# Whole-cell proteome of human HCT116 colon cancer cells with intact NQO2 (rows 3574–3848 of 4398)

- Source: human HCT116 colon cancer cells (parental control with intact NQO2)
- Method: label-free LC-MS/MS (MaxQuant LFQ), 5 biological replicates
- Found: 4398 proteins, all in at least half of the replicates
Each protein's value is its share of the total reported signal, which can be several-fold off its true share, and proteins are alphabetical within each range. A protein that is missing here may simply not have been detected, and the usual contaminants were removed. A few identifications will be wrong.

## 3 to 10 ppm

| gene | protein |
| --- | --- |
| ACOT13 | Acyl-coenzyme A thioesterase 13 |
| ACSS2 | Acetyl-coenzyme A synthetase, cytoplasmic |
| ALAS1 | 5-aminolevulinate synthase, non-specific, mitochondrial |
| ANKMY2 | Ankyrin repeat and MYND domain-containing protein 2 |
| AP1S3 | AP-1 complex subunit sigma-3 |
| APOO | MICOS complex subunit MIC26 |
| ARFIP2 | Arfaptin-2 |
| ARHGAP27 | Rho GTPase-activating protein 27 |
| ARHGAP5 | Rho GTPase-activating protein 5 |
| ARID2 | AT-rich interactive domain-containing protein 2 |
| ARL2BP | ADP-ribosylation factor-like protein 2-binding protein |
| ARL8A | ADP-ribosylation factor-like protein 8A |
| ARMC10 | Armadillo repeat-containing protein 10 |
| ARMC6 | Armadillo repeat-containing protein 6 |
| ARPC1A | Actin-related protein 2/3 complex subunit 1A |
| ARRB2 | Beta-arrestin-2 |
| ARRDC1 | Arrestin domain-containing protein 1 |
| ASRGL1 | Isoaspartyl peptidase/L-asparaginase |
| ATE1 | Arginyl-tRNA--protein transferase 1 |
| ATP11A | Phospholipid-transporting ATPase IH |
| ATP1A3 | Sodium/potassium-transporting ATPase subunit alpha-3 |
| BAG4 | BAG family molecular chaperone regulator 4 |
| BCAS3 | BCAS3 microtubule associated cell migration factor |
| BCL2L1 | Bcl-2-like protein 1 |
| BCL2L12 | Bcl-2-like protein 12 |
| BCL9L | B-cell CLL/lymphoma 9-like protein |
| BMI1 | Polycomb complex protein BMI-1 |
| C2CD2 | C2 domain-containing protein 2 |
| CALB2 | Calretinin |
| CAMSAP1 | Calmodulin-regulated spectrin-associated protein 1 |
| CCDC43 | Coiled-coil domain-containing protein 43 |
| CCDC97 | Coiled-coil domain-containing protein 97 |
| CCNT2 | Cyclin-T2 |
| CCS | Copper chaperone for superoxide dismutase |
| CDC16 | Cell division cycle protein 16 homolog |
| CDC42BPA | Serine/threonine-protein kinase MRCK alpha |
| CDCA2 | Cell division cycle-associated protein 2 |
| CDCA8 | Borealin |
| CDK5 | Cyclin-dependent kinase 5 |
| CDS2 | Phosphatidate cytidylyltransferase 2 |
| CENPF | Centromere protein F |
| CGN | Cingulin |
| CHD1L | Chromodomain-helicase-DNA-binding protein 1-like |
| CHD2 | Chromodomain-helicase-DNA-binding protein 2 |
| CHMP6 | Charged multivesicular body protein 6 |
| CKAP2 | Cytoskeleton-associated protein 2 |
| CLPTM1L | Lipid scramblase CLPTM1L |
| CLU | Clusterin |
| CMSS1 | Protein CMSS1 |
| CMTR1 | Cap-specific mRNA (nucleoside-2'-O-)-methyltransferase 1 |
| CNOT11 | CCR4-NOT transcription complex subunit 11 |
| COG7 | Conserved oligomeric Golgi complex subunit 7 |
| COMMD4 | COMM domain-containing protein 4 |
| COMMD9 | COMM domain-containing protein 9 |
| COX20 | Cytochrome c oxidase assembly protein COX20, mitochondrial |
| CRAT | Carnitine O-acetyltransferase |
| CREBBP | CREB-binding protein |
| CRTAP | Cartilage-associated protein |
| CRYZL1 | Quinone oxidoreductase-like protein 1 |
| CSTF2T | Cleavage stimulation factor subunit 2 tau variant |
| CTDSPL2 | CTD small phosphatase-like protein 2 |
| CTU1 | Cytoplasmic tRNA 2-thiolation protein 1 |
| CYBA | Cytochrome b-245 light chain |
| CYFIP2 | Cytoplasmic FMR1-interacting protein 2 |
| DENND4C | DENN domain-containing protein 4C |
| DERA | Deoxyribose-phosphate aldolase |
| DGKA | Diacylglycerol kinase alpha |
| DHTKD1 | 2-oxoadipate dehydrogenase complex component E1 |
| DNMT3A | DNA (cytosine-5)-methyltransferase 3A |
| DNPH1 | 5-hydroxymethyl-dUMP N-hydrolase |
| DPH2 | 2-(3-amino-3-carboxypropyl)histidine synthase subunit 2 |
| DUS3L | tRNA-dihydrouridine(47) synthase [NAD(P)(+)]-like |
| EEF2K | Eukaryotic elongation factor 2 kinase |
| EHBP1 | EH domain-binding protein 1 |
| ELOVL5 | Very long chain fatty acid elongase 5 |
| ENDOG | Endonuclease G, mitochondrial |
| EPB41L1 | Band 4.1-like protein 1 |
| ERF | ETS domain-containing transcription factor ERF |
| EXOC3 | Exocyst complex component 3 |
| FAM120B | Constitutive coactivator of peroxisome proliferator-activated receptor gamma |
| FAM8A1 | Protein FAM8A1 |
| FAR1 | Fatty acyl-CoA reductase 1 |
| FARP1 | FERM, ARHGEF and pleckstrin domain-containing protein 1 |
| FBXO21 | F-box only protein 21 |
| FIS1 | Mitochondrial fission 1 protein |
| FNBP1L | Formin-binding protein 1-like |
| FNBP4 | Formin-binding protein 4 |
| FOSL1 | Fos-related antigen 1 |
| FTL | Ferritin light chain |
| FUCA1 | Tissue alpha-L-fucosidase |
| GFM2 | Ribosome-releasing factor 2, mitochondrial |
| GHDC | GH3 domain-containing protein |
| GINS1 | DNA replication complex GINS protein PSF1 |
| GLMN | Glomulin |
| GMEB1/GMEB2 | Glucocorticoid modulatory element-binding protein 1 |
| GNE | Bifunctional UDP-N-acetylglucosamine 2-epimerase/N-acetylmannosamine kinase |
| GPN1 | GPN-loop GTPase 1 |
| GPN3 | GPN-loop GTPase 3 |
| GTF2H1 | General transcription factor IIH subunit 1 |
| GULP1 | PTB domain-containing engulfment adapter protein 1 |
| HACD2 | Very-long-chain (3R)-3-hydroxyacyl-CoA dehydratase 2 |
| HDDC2 | 5'-deoxynucleotidase HDDC2 |
| HEXA | Beta-hexosaminidase subunit alpha |
| HIF1AN | Hypoxia-inducible factor 1-alpha inhibitor |
| IFT27 | Intraflagellar transport protein 27 homolog |
| INTS12 | Integrator complex subunit 12 |
| INTS13 | Integrator complex subunit 13 |
| INTS14 | Integrator complex subunit 14 |
| IRF3 | Interferon regulatory factor 3 |
| ISCU | Iron-sulfur cluster assembly enzyme ISCU |
| ITPK1 | Inositol-tetrakisphosphate 1-kinase |
| JUND | Transcription factor JunD |
| KIF1C | Kinesin-like protein KIF1C |
| LAMB3 | Laminin subunit beta-3 |
| LNPK | Endoplasmic reticulum junction formation protein lunapark |
| LPCAT3 | Lysophospholipid acyltransferase 5 |
| LPCAT4 | Lysophospholipid acyltransferase LPCAT4 |
| LSS | Lanosterol synthase |
| MAGI1 | Membrane-associated guanylate kinase, WW and PDZ domain-containing protein 1 |
| MAN2A1 | Alpha-mannosidase 2 |
| MAP3K20 | Mitogen-activated protein kinase kinase kinase 20 |
| MCCC1 | Methylcrotonoyl-CoA carboxylase subunit alpha, mitochondrial |
| MCCC2 | Methylcrotonoyl-CoA carboxylase beta chain, mitochondrial |
| MED13L | Mediator of RNA polymerase II transcription subunit 13-like |
| MED20 | Mediator of RNA polymerase II transcription subunit 20 |
| METTL1 | tRNA (guanine-N(7)-)-methyltransferase |
| MINPP1 | Multiple inositol polyphosphate phosphatase 1 |
| MKLN1 | Muskelin |
| MLST8 | Target of rapamycin complex subunit LST8 |
| MON2 | Protein MON2 homolog |
| MPHOSPH6 | M-phase phosphoprotein 6 |
| MPHOSPH8 | M-phase phosphoprotein 8 |
| MRGBP | MRG/MORF4L-binding protein |
| MRI1 | Methylthioribose-1-phosphate isomerase |
| MRPL20 | Large ribosomal subunit protein bL20m |
| MRPS21 | Small ribosomal subunit protein bS21m |
| MRPS24 | Small ribosomal subunit protein uS3m |
| MSRA | Mitochondrial peptide methionine sulfoxide reductase |
| MVB12A | Multivesicular body subunit 12A |
| MYCBP2 | E3 ubiquitin-protein ligase MYCBP2 |
| NAA20 | N-alpha-acetyltransferase 20 |
| NAB1 | NGFI-A-binding protein 1 |
| NADK2 | NAD kinase 2, mitochondrial |
| NAGK | N-acetyl-D-glucosamine kinase |
| NCAPD3 | Condensin-2 complex subunit D3 |
| NDE1/NDEL1 | Nuclear distribution protein nudE homolog 1 |
| NDUFAF3 | NADH dehydrogenase [ubiquinone] 1 alpha subcomplex assembly factor 3 |
| NEDD4 | E3 ubiquitin-protein ligase NEDD4 |
| NELFCD | Negative elongation factor C/D |
| NF2 | Merlin |
| NFAT5 | Nuclear factor of activated T-cells 5 |
| NHEJ1 | Non-homologous end-joining factor 1 |
| NMNAT1 | Nicotinamide/nicotinic acid mononucleotide adenylyltransferase 1 |
| NT5C3A | Cytosolic 5'-nucleotidase 3A |
| NTHL1 | Endonuclease III-like protein 1 |
| NUSAP1 | Nucleolar and spindle-associated protein 1 |
| OGDHL | 2-oxoglutarate dehydrogenase-like, mitochondrial |
| PANX1 | Pannexin-1 |
| PATL1 | Protein PAT1 homolog 1 |
| PAXBP1 | PAX3- and PAX7-binding protein 1 |
| PDXP | Chronophin |
| PDZD8 | PDZ domain-containing protein 8 |
| PEF1 | Peflin |
| PEX5 | Peroxisomal targeting signal 1 receptor |
| PHF21A | PHD finger protein 21A |
| PI4K2A | Phosphatidylinositol 4-kinase type 2-alpha |
| PIGT | GPI-anchor transamidase component PIGT |
| PIK3C2A | Phosphatidylinositol 4-phosphate 3-kinase C2 domain-containing subunit alpha |
| PLCG1 | 1-phosphatidylinositol 4,5-bisphosphate phosphodiesterase gamma-1 |
| POLR3A | DNA-directed RNA polymerase III subunit RPC1 |
| POLR3C | DNA-directed RNA polymerase III subunit RPC3 |
| POU2F1 | POU domain, class 2, transcription factor 1 |
| PPHLN1 | Periphilin-1 |
| PPM1F | Protein phosphatase 1F |
| PPP1R12C | Protein phosphatase 1 regulatory subunit 12C |
| PRKCA | Protein kinase C alpha type |
| PTP4A2/PTP4A1 | Protein tyrosine phosphatase type IVA 2 |
| PTPN2 | Tyrosine-protein phosphatase non-receptor type 2 |
| RAB2B | Ras-related protein Rab-2B |
| RAB43 | Ras-related protein Rab-43 |
| RAB4A | Ras-related protein Rab-4A |
| RAB9A | Ras-related protein Rab-9A |
| RABEPK | Rab9 effector protein with kelch motifs |
| RANBP10 | Ran-binding protein 10 |
| RBM33 | RNA-binding protein 33 |
| RBM47 | RNA-binding protein 47 |
| RBM6 | RNA-binding protein 6 |
| RBM7 | RNA-binding protein 7 |
| RBMS1 | RNA-binding motif, single-stranded-interacting protein 1 |
| RBPJ | Recombining binding protein suppressor of hairless |
| RCC1L | RCC1-like G exchanging factor-like protein |
| RDH14 | Retinol dehydrogenase 14 |
| REEP4 | Receptor expression-enhancing protein 4 |
| RHOF | Rho-related GTP-binding protein RhoF |
| RIMOC1 | RAB7A-interacting MON1-CCZ1 complex subunit 1 |
| RINT1 | RAD50-interacting protein 1 |
| RIPK1 | Receptor-interacting serine/threonine-protein kinase 1 |
| RNF31 | E3 ubiquitin-protein ligase RNF31 |
| RPP38 | Ribonuclease P protein subunit p38 |
| RPS6KA4 | Ribosomal protein S6 kinase alpha-4 |
| RSRC1 | Serine/Arginine-related protein 53 |
| RUSF1 | RUS family member 1 |
| SCLY | Selenocysteine lyase |
| SCYL2 | SCY1-like protein 2 |
| SEPTIN3 | Neuronal-specific septin-3 |
| SFSWAP | Splicing factor, suppressor of white-apricot homolog |
| SFXN4 | Sideroflexin-4 |
| SGTB | Small glutamine-rich tetratricopeptide repeat-containing protein beta |
| SIGMAR1 | Sigma non-opioid intracellular receptor 1 |
| SLBP | Histone RNA hairpin-binding protein |
| SLC20A1 | Sodium-dependent phosphate transporter 1 |
| SLC27A1 | Long-chain fatty acid transport protein 1 |
| SLC35F2 | Solute carrier family 35 member F2 |
| SLC39A6 | Zinc transporter ZIP6 |
| SLU7 | Pre-mRNA-splicing factor SLU7 |
| SNIP1 | Smad nuclear-interacting protein 1 |
| SORT1 | Sortilin |
| SPC24 | Kinetochore protein Spc24 |
| SPTY2D1 | Protein SPT2 homolog |
| SRPK2 | SRSF protein kinase 2 |
| STAG1 | Cohesin subunit SA-1 |
| STK26 | Serine/threonine-protein kinase 26 |
| STMN3 | Stathmin-3 |
| SUPT4H1 | Transcription elongation factor SPT4 |
| SYF2 | Pre-mRNA-splicing factor SYF2 |
| SYT1 | Synaptotagmin-1 |
| TAB1 | TGF-beta-activated kinase 1 and MAP3K7-binding protein 1 |
| TAF10 | Transcription initiation factor TFIID subunit 10 |
| TAOK1 | Serine/threonine-protein kinase TAO1 |
| TAOK2 | Serine/threonine-protein kinase TAO2 |
| TBC1D8 | TBC1 domain family member 8 |
| TBP/TBPL2 | TATA-box-binding protein |
| TCEAL4 | Transcription elongation factor A protein-like 4 |
| TDP2 | Tyrosyl-DNA phosphodiesterase 2 |
| TELO2 | Telomere length regulation protein TEL2 homolog |
| TGM2 | Protein-glutamine gamma-glutamyltransferase 2 |
| THTPA | Thiamine-triphosphatase |
| THYN1 | Thymocyte nuclear protein 1 |
| TIA1 | Cytotoxic granule associated RNA binding protein TIA1 |
| TIMM21 | Mitochondrial import inner membrane translocase subunit Tim21 |
| TJP3 | Tight junction protein ZO-3 |
| TMED3 | Transmembrane emp24 domain-containing protein 3 |
| TMEM179B | Transmembrane protein 179B |
| TNFRSF6B | Tumor necrosis factor receptor superfamily member 6B |
| TOR4A | Torsin-4A |
| TPRKB | EKC/KEOPS complex subunit TPRKB |
| TRABD | TraB domain-containing protein |
| TRIM21 | E3 ubiquitin-protein ligase TRIM21 |
| TRIP4 | Activating signal cointegrator 1 |
| TSEN2 | tRNA-splicing endonuclease subunit Sen2 |
| TTC27 | Tetratricopeptide repeat protein 27 |
| TUT1 | Speckle targeted PIP5K1A-regulated poly(A) polymerase |
| TUT7 | Terminal uridylyltransferase 7 |
| UPF3B | Regulator of nonsense transcripts 3B |
| URB2 | Unhealthy ribosome biogenesis protein 2 homolog |
| USP3 | Ubiquitin carboxyl-terminal hydrolase 3 |
| UTP23 | rRNA-processing protein UTP23 homolog |
| VIPAS39 | Spermatogenesis-defective protein 39 homolog |
| VPS11 | Vacuolar protein sorting-associated protein 11 homolog |
| VPS16 | Vacuolar protein sorting-associated protein 16 homolog |
| VPS26B | Vacuolar protein sorting-associated protein 26B |
| VPS36 | Vacuolar protein-sorting-associated protein 36 |
| VPS37A | Vacuolar protein sorting-associated protein 37A |
| VPS37B | Vacuolar protein sorting-associated protein 37B |
| WASHC4 | WASH complex subunit 4 |
| YAF2 | YY1-associated factor 2 |
| YIF1B | Protein YIF1B |
| ZC3H7B | Zinc finger CCCH domain-containing protein 7B |
| ZFAND5 | AN1-type zinc finger protein 5 |
| ZFAND6 | AN1-type zinc finger protein 6 |
| ZNF280C | Zinc finger protein 280C |
| ZNF384 | Zinc finger protein 384 |
| ZNF598 | E3 ubiquitin-protein ligase ZNF598 |
| ZNF787 | Zinc finger protein 787 |
| ZNHIT2 | Zinc finger HIT domain-containing protein 2 |